## gnai2a (Guanine nucleotide-binding protein G(i) subunit alpha-2), Danio rerio [Q6TNT8]

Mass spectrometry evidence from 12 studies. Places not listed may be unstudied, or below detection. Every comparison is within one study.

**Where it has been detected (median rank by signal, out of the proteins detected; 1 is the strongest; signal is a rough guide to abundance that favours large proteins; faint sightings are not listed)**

- larval trunk  #650 of 5700 (1 study)
- PAC2 cells  #730 of 6400 (1 study)
- liver  #780 of 5200 (1 study)
- sperm  #870 of 4700 (1 study)
- testis  #460 of 1100 (1 study)
- endothelial cells  #700 of 2000 (1 study)
- medulla oblongata  #390 of 580 (1 study)
- atrium  #1300 of 5300 (1 study)
- ventricle  #1300 of 5000 (1 study)
- larva  #670 of 1300 (1 study)
- embryo  #1800 of 3800 (1 study)
- eye  #1500 of 2700 (1 study)

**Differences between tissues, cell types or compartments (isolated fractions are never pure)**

- lens nucleus vs lens cortex — lens of adult wild-type AB zebrafish — 2.4-fold higher (n=3)